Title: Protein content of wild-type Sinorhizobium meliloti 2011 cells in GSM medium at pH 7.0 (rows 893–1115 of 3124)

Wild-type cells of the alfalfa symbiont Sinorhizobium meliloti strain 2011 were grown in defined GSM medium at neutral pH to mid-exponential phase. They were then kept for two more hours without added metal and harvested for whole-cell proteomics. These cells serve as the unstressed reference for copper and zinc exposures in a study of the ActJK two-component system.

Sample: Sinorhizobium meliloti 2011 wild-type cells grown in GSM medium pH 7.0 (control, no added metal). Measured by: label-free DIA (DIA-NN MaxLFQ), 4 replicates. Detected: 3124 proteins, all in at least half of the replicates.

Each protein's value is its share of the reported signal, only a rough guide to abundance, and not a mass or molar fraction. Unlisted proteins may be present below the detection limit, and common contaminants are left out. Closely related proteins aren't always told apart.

Methyltransferase type 11 domain-containing protein (SMc02445) [Q92MJ6]: 0.015%; NAD(P) transhydrogenase subunit beta (pntB) [Q92LZ9]: 0.015%; Acetyltransferase (SMc01462) [Q92NP3]: 0.015%; ABC transporter, ATP-binding protein (SM_b21199) [Q92V53]: 0.015%; Hypothetical transmembrane protein (SMc00346) [Q92SU6]: 0.015%; sn-glycerol-3-phosphate-binding periplasmic protein UgpB (ugpB) [Q926H8]: 0.015%; Metallo-dependent hydrolase (SMa1677) [Q92YG0]: 0.015%; Peptide chain release factor 3 (prfC) [Q92SM5]: 0.015%; Two-component response regulator protein (SM_b21520) [Q92TZ3]: 0.015%; Hydrolase/peptidase (SMc02684) [Q92N74]: 0.015%; Glycine--tRNA ligase beta subunit (glyS) [Q92RL2]: 0.015%; Pseudouridine synthase (SMc00904) [Q92KL3]: 0.015%; SH3b domain-containing protein (SMc01590) [Q92K24]: 0.015%; chorismate mutase (pheAa) [Q92L44]: 0.015%; Alpha-galactosidase (melA) [Q9X4Y0]: 0.015%; Aldose 1-epimerase (galM) [Q92L98]: 0.015%; S-(hydroxymethyl)glutathione dehydrogenase (adhC2) [Q92XT8]: 0.015%; Beta-ketoacyl-[acyl-carrier-protein] synthase III (fabH) [Q92QT4]: 0.015%; [acyl-carrier-protein] reductase (SMc01157) [Q92SK9]: 0.015%; Fatty acid synthase (wcbR) [Q92S51]: 0.015%; Imidazole glycerol phosphate synthase subunit HisH (hisH) [Q92TB1]: 0.015%; Molybdenum import ATP-binding protein ModC (modC) [Q92LU2]: 0.015%; UDP-glucose 4-epimerase (exoB) [P26503]: 0.015%; Urease subunit gamma (ureA) [P42887]: 0.015%; Coenzyme A biosynthesis bifunctional protein CoaBC (coaBC) [Q92SL3]: 0.015%.
SHOCT domain-containing protein (SMc00295) [Q92PL8]: 0.015%; Queuine tRNA-ribosyltransferase (tgt) [Q92PY4]: 0.015%; DNA mismatch repair protein MutL (mutL) [Q92RP4]: 0.015%; Alanine and proline-rich secreted protein Apa (SMc02557) [Q92KH0]: 0.015%; S-(hydroxymethyl)glutathione dehydrogenase (adhC1) [Q92QD7]: 0.015%; Enoyl-[acyl-carrier-protein] reductase [NADH] 2 (fabI2) [P58381]: 0.015%; Probable hydrolase (SMc01730) [Q92SG4]: 0.015%; DNA gyrase inhibitor YacG (yacG) [Q92S21]: 0.015%; DNA topoisomerase 4 subunit B (parE) [Q92QA5]: 0.015%; 3-hydroxyacyl-[acyl-carrier-protein] dehydratase FabZ (fabZ) [Q92Q46]: 0.015%; Thymidylate kinase (tmk) [Q92PW7]: 0.015%; Transcription regulator (SMc01260) [Q92QC8]: 0.015%; Zinc-binding dehydrogenase (SMc01214) [Q92PZ3]: 0.015%; Adenine phosphoribosyltransferase (apt) [Q92N62]: 0.015%; Penicillin-binding protein (SMc00683) [Q92MD7]: 0.015%; RNA-binding protein Hfq (hfq) [Q92Q84]: 0.015%; Phosphoribosylamine--glycine ligase (purD) [Q92RL0]: 0.015%; Histidinol-phosphate aminotransferase 2 (hisC2) [Q92L21]: 0.015%; GatB/YqeY domain-containing protein (SMc01568) [Q92N96]: 0.015%; DUF1153 domain-containing protein (SMc00657) [Q92MB3]: 0.015%; Methylmalonyl-CoA mutase (bhbA) [O86028]: 0.015%; Exodeoxyribonuclease 7 large subunit (xseA) [Q92SR7]: 0.015%; Pyridoxine 5'-phosphate synthase (pdxJ) [Q92NT6]: 0.015%; Oxidoreductase (SMc01955) [Q92MW7]: 0.015%; Ribosomal RNA small subunit methyltransferase G (rsmG) [Q92KW3]: 0.015%.
ABC transporter, periplasmic solute-binding protein (SMa0082) [Q931A3]: 0.015%; Probable 4-hydroxyproline 2-epimerase (RB0258) [Q92WS1]: 0.014%; Amino acid or peptide ABC transporter, ATP-binding component (dppD1) [Q92RV7]: 0.014%; DUF1330 domain-containing protein (SMc00411) [Q92SN9]: 0.014%; Transcription regulator MarR family (SMc01908) [Q92QQ1]: 0.014%; ADP-polyphosphate phosphotransferase 1 (R00507) [Q92SA6]: 0.014%; 3-oxoacyl-[acyl-carrier-protein] reductase (SM_b21111) [Q92VL1]: 0.014%; Modification methylase protein (hemK2) [Q92TZ9]: 0.014%; Myo-inositol catabolism protein (iolE) [Q92SL9]: 0.014%; NrtA nitrate transport protein (nrtA) [Q92VK8]: 0.014%; Dihydrodipicolinate synthetase protein (dapA3) [Q92U05]: 0.014%; Acetyltransferase protein (SM_b21427) [Q92U82]: 0.014%; Uncharacterized protein R00369 (R00369) [Q52996]: 0.014%; Uracil-DNA glycosylase (ung) [Q92LU5]: 0.014%; RidA family protein (SMa0089) [Q930Z9]: 0.014%; Tol-Pal system protein TolQ (tolQ) [Q92M96]: 0.014%; Transcriptional regulator (SMc00644) [Q92JY4]: 0.014%; Hypoxanthine phosphoribosyltransferase (hpt) [Q92MG7]: 0.014%; DUF934 domain-containing protein (SMc02123) [Q92Q77]: 0.014%; Amino acid-binding periplasmic protein (SMc00513) [Q92PJ6]: 0.014%; Probable branched-chain-amino-acid aminotransferase (ilvE2) [Q92RC2]: 0.014%; Pseudouridine synthase (rluC) [Q92QE2]: 0.014%; DNA polymerase III subunit gamma/tau (dnaX) [Q92SX2]: 0.014%; Probable fructokinase (frk) [Q92SC5]: 0.014%; Catalase-peroxidase (katG) [Q92XG8]: 0.014%.
Glutamate--cysteine ligase (gsh1) [Q926D5]: 0.014%; Pyridoxal phosphate homeostasis protein (SMc02812) [Q92KW9]: 0.014%; Phosphoenolpyruvate carboxykinase (ATP) (pckA) [P43085]: 0.014%; Cytochrome C1 protein (fbcC) [Q92PE8]: 0.014%; Response regulators consisting of a CheY-like receiver domain and a winged-helix DNA-binding domain (feuP) [Q92R91]: 0.014%; UvrABC system protein A (uvrA) [P56899]: 0.014%; NADPH-dependent 7-cyano-7-deazaguanine reductase (queF) [Q92N45]: 0.014%; Probable glutamate synthase small chain (gltD) [Q92M46]: 0.014%; Poly(3-hydroxyalkanoate) polymerase subunit PhaC (phaC) [P50176]: 0.014%; Glutathione S-transferase (gst7) [Q92R65]: 0.014%; Chaperone protein (csaA) [Q92N79]: 0.014%; Host attachment protein (SM_b20879) [Q92UF8]: 0.014%; 3-deoxy-D-manno-octulosonic acid transferase (kdtA) [Q92RP9]: 0.014%; Methylated-DNA--protein-cysteine methyltransferase transcription regulator (SMc02841) [Q92T22]: 0.014%; Oxidoreductase (SMc02486) [Q92LJ9]: 0.014%; Transcription regulator (rctA) [Q92YZ1]: 0.014%; Hypothetical transmembrane protein (SMc02633) [Q92KH3]: 0.014%; ABC transporter substrate-binding protein PnrA-like domain-containing protein (SMa2361) [Q92XH5]: 0.014%; Trans-aconitate 2-methyltransferase (tam) [Q92RC5]: 0.014%; Succinate dehydrogenase iron-sulfur subunit (sdhB) [Q92LI4]: 0.013%; histidinol-phosphatase (SMc04042) [Q92M31]: 0.013%; PHP domain-containing protein (SM_b21226) [Q92VH4]: 0.013%; 7-cyano-7-deazaguanine synthase (queC) [Q92UN9]: 0.013%; Hypothetical transmembrane protein (SMc01459) [Q92NP5]: 0.013%; Hypothetical signal peptide protein (SMc02284) [Q92S41]: 0.013%.
Cell division protein FtsZ 1 (ftsZ1) [P30327]: 0.013%; Ribulose-phosphate 3-epimerase (rpe) [Q92PJ4]: 0.013%; Probable D-methionine transport system permease protein MetI (metI) [Q92LX4]: 0.013%; Dihydrolipoyl dehydrogenase (lpdA3) [Q92LT6]: 0.013%; Exodeoxyribonuclease V (SMc01414) [Q92K51]: 0.013%; Transcription regulator (SMc02036) [Q92MR4]: 0.013%; Bifunctional protein PutA (putA) [Q92SD7]: 0.013%; Probable oxidoreductase (SMc04252) [Q92P71]: 0.013%; 2-octaprenyl-6-methoxyphenol hydroxylase (ubiH) [Q92L93]: 0.013%; Penicillin-binding protein 1A (mrcA1) [Q92QJ3]: 0.013%; Metallo-beta-lactamase domain-containing protein (SMc01587) [Q92N85]: 0.013%; Probable sugar isomerase R00627 (R00627) [Q92S14]: 0.013%; Uncharacterized protein (SMa0809) [Q92ZL7]: 0.013%; Oxidoreductase (SMc04308) [Q92P32]: 0.013%; Outer membrane protein (SMc01342) [Q92QJ8]: 0.013%; Glutathione-dependent formaldehyde-activating enzyme (gfa) [Q92WX6]: 0.013%; Thioesterase domain-containing protein (SMc03960) [Q92M94]: 0.013%; NAD-dependent epimerase/dehydratase domain-containing protein (SMc00405) [Q92SP5]: 0.013%; PD-(D/E)XK endonuclease-like domain-containing protein (SMc02759) [Q92KV4]: 0.013%; Hypothetical transmembrane protein (SMc01723) [Q92SF7]: 0.013%; Uncharacterized protein (SMc00663) [Q92JY8]: 0.013%; Probable pyrazinamidase/nicotinamidase (pncA) [Q7APF6]: 0.013%; CMD domain protein (SM_b20279) [Q92WR0]: 0.013%; Malate dehydrogenase (SM_b20261) [Q92WS8]: 0.013%; Probable glutathione-regulated potassium-efflux system transmembrane protein (kefB1) [Q92RQ3]: 0.013%.
Cold shock transcription regulator (cspA5) [Q92PM2]: 0.013%; Acetolactate synthase isozyme II large subunit (ilvG) [Q92NJ5]: 0.013%; Regulator of nucleoside diphosphate kinase (rnk) [Q92SU5]: 0.013%; Oxidoreductase (SM_b20280) [Q92WQ9]: 0.013%; Multifunctional fusion protein (nodQ2) [Q92VH6]: 0.013%; Uroporphyrinogen decarboxylase (hemE) [Q92KV8]: 0.013%; Chromosome partition protein Smc (smc) [Q92RE8]: 0.013%; ATPase AAA-type core domain-containing protein (SMc02733) [Q92K13]: 0.013%; Probable cobalamine biosynthesis protein (cobW) [Q92P35]: 0.013%; DUF1156 domain-containing protein (SMc02154) [Q92KQ3]: 0.013%; Efflux pump membrane transporter (mexF2) [Q92M87]: 0.013%; Betaine-homocysteine methyltransferase (bmt) [Q92P25]: 0.013%; Shikimate dehydrogenase (NADP(+)) (aroE) [Q92TF0]: 0.013%; GST C-terminal domain-containing protein (SMc02708) [Q92N54]: 0.013%; Peptide chain release factor 2 (prfB) [Q92QJ2]: 0.013%; Bifunctional uridylyltransferase/uridylyl-removing enzyme (glnD) [P56884]: 0.013%; deoxyribose-phosphate aldolase (deoC) [Q92VA4]: 0.013%; Polysaccharide pyruvyl transferase domain-containing protein (SM_b20812) [Q92VZ5]: 0.013%; Probable nitrogen regulation protein (ntrX) [Q92Q87]: 0.013%; Propionyl-CoA carboxylase beta chain protein (pccB) [Q92TQ3]: 0.013%; Imidazoleglycerol-phosphate dehydratase (hisB) [Q92TB0]: 0.013%; DivK cell division response regulator, essential cell cycle regulator (divK) [Q92QM6]: 0.013%; Transcriptional accessory protein (SMc02644) [Q92R40]: 0.013%; ABC transporter (SM_b21146) [Q92V97]: 0.013%; Probable secretion protein (SMc01458) [Q92NP6]: 0.012%.
ABC transporter (SM_b20383) [Q92WH0]: 0.012%; Epimerase (sqdC) [Q7APB6]: 0.012%; Uncharacterized ABC transporter ATP-binding protein R00382 (R00382) [P25885]: 0.012%; Aldehyde dehydrogenase (SMc01588) [Q92NJ0]: 0.012%; Glutamate 5-kinase 1 (proB1) [Q92LB3]: 0.012%; RNA polymerase sigma factor RpoH (rpoH1) [Q92MA6]: 0.012%; Periplasmic substrate-binding protein (SMc04341) [Q92NV4]: 0.012%; Gamma-D-glutamyl-L-diamino acid endopeptidase II, NlpC/P60 family (SMc02827) [Q92KU2]: 0.012%; Peptide methionine sulfoxide reductase MsrA 1 (msrA1) [Q92SY7]: 0.012%; Peptide methionine sulfoxide reductase MsrA 3 (msrA3) [Q92Y45]: 0.012%; IIA component of PTS system (SMc02753) [Q92TB9]: 0.012%; N5-carboxyaminoimidazole ribonucleotide mutase (purE) [Q92M67]: 0.012%; DNA ligase (ligA) [Q92NM8]: 0.012%; Dodecin flavoprotein (SM_b20068) [Q92X94]: 0.012%; Thioredoxin reductase (trxB) [Q92PZ6]: 0.012%; Fumarylacetoacetase-like C-terminal domain-containing protein (SMc04240) [Q92P80]: 0.012%; Heat-inducible transcription repressor HrcA (hrcA) [Q92SK1]: 0.012%; Putative zinc metalloprotease R01501 (R01501) [Q92Q49]: 0.012%; 4-hydroxy-tetrahydrodipicolinate reductase (dapB) [P58326]: 0.012%; Ribosomal RNA large subunit methyltransferase E (rlmE) [Q92RT9]: 0.012%; Rhamnosyl O-methyltransferase (SM_b21425) [Q92U84]: 0.012%; PrkA AAA domain-containing protein (SMc01267) [Q92QD4]: 0.012%; GNAT family N-acetyltransferase (SM_b21515) [Q92TZ8]: 0.012%; Methylenetetrahydrofolate--tRNA-(uracil-5-)-methyltransferase TrmFO (trmFO) [Q92Q15]: 0.012%; Carbamoyl phosphate synthase small chain (carA) [Q92N95]: 0.012%.
Glutamate-1-semialdehyde 2,1-aminomutase (SM_b20277) [Q92WR2]: 0.012%; Glycerol trinitrate (GTN) reductase (nerA) [Q92PZ9]: 0.012%; TRAP-type periplasmic solute-binding protein (SM_b20320) [Q92WM6]: 0.012%; Uncharacterized protein R02472 (R02472) [P42879]: 0.012%; Probable small heat shock protein (SMc01106) [Q92SI1]: 0.012%; ABC transporter, periplasmic solute-binding protein (SMa1746) [Q92YC2]: 0.012%; Protein translocase subunit SecY (secY) [Q92QF0]: 0.012%; DUF2497 domain-containing protein (SMc02081) [Q92KD4]: 0.012%; Damage-inducible protein DinB (SMc00593) [Q92QY1]: 0.012%; Dimethylglycine dehydrogenase (SMc01987) [Q92MT9]: 0.012%; CENP-V/GFA domain-containing protein (SMc02549) [Q92R18]: 0.012%; Cytochrome b (fbcB) [Q92PE7]: 0.012%; DUF3606 domain-containing protein (SM_b21683) [Q92UB0]: 0.012%; AgpD (agpD) [Q92TF7]: 0.012%; Asparaginase (SMc00035) [Q92RD4]: 0.012%; Cyclic pyranopterin monophosphate synthase (moaC) [Q92PR8]: 0.012%; UDP-N-acetylglucosamine--N-acetylmuramyl-(pentapeptide) pyrophosphoryl-undecaprenol N-acetylglucosamine transferase (murG) [Q92NL9]: 0.012%; Uncharacterized protein (SMc00371) [Q92SS4]: 0.012%; Phosphate acyltransferase (plsX) [Q92QT5]: 0.012%; Sensory histidine kinase/phosphatase NtrB (ntrB) [Q52977]: 0.011%; Oxidoreductase (SMc01698) [Q92PX8]: 0.011%; Acetate CoA-transferase YdiF (SMc04399) [Q92KZ4]: 0.011%; Probable precorrin-8X methylmutase (cobH) [Q92LU8]: 0.011%; Hypothetical transmembrane protein (SMc02230) [Q92KP5]: 0.011%; Cell division protein FtsZ 2 (ftsZ2) [P45484]: 0.011%.
Probable molybdopterin-guanine dinucleotide biosynthesis protein (mobB) [Q92PB1]: 0.011%; L-fuculose-phosphate aldolase (fucA2) [Q92W73]: 0.011%; Shikimate kinase (aroK) [Q92ME6]: 0.011%; Mannose-6-phosphate isomerase (pmi) [P29954]: 0.011%; Carbon monoxide dehydrogenase (SMc01132) [Q92SJ5]: 0.011%; Arginine deiminase 2 (arcA2) [Q92YG5]: 0.011%; 1-deoxy-D-xylulose-5-phosphate synthase (dxs) [Q92RJ1]: 0.011%; Arsenate reductase (arsC) [Q92R44]: 0.011%; Conserved hypothetical transmembrane protein (SMc01947) [Q92MX5]: 0.011%; Transketolase (cbbT) [P58333]: 0.011%; Membrane-bound lytic murein transglycosylase B (mltB1) [Q92SW8]: 0.011%; Uncharacterized protein (SMc01016) [Q92KE1]: 0.011%; Probable ABC transporter ATP-binding transmembrane protein (SMc03991) [Q92M72]: 0.011%; Ornithine cyclodeaminase protein (ocd) [Q92U20]: 0.011%; Amidohydrolase 3 domain-containing protein (SMa1819) [Q92Y86]: 0.011%; 1-acyl-SN-glycerol-3-phosphate acyltransferase (Plsc) protein (SMc00714) [Q92MG4]: 0.011%; ABC transporter, periplasmic solute-binding protein (SMa0104) [Q930Z3]: 0.011%; Aminomethyltransferase (SMc02558) [Q92R26]: 0.011%; Cytidylate kinase (cmk) [Q92SV4]: 0.011%; NADH dehydrogenase transmembrane protein (ndh) [Q92NU3]: 0.011%; Murein L,D-transpeptidase (SMc00689) [Q92JZ0]: 0.011%; L-threonine aldolase (SMc04029) [Q92M44]: 0.011%; Omega-amino acid--pyruvate aminotransferase (SMc01534) [Q92N34]: 0.011%.